# KAPP (Protein phosphatase 2C 70) in Arabidopsis thaliana

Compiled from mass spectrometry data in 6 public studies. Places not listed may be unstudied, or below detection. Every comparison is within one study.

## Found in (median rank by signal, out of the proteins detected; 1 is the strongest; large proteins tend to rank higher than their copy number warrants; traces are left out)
  shoot — rank 3400 of 6100 (2 studies, 3000 to 3800)
  seedling — rank 3400 of 5400 (2 studies, 3200 to 3600)
  root — rank 4200 of 7600 (3 studies, 4000 to 5500)

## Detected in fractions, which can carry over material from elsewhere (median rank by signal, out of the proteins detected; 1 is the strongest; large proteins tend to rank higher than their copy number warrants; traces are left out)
  cultured cells, clathrin-coated vesicles — rank 740 of 3400 (1 study)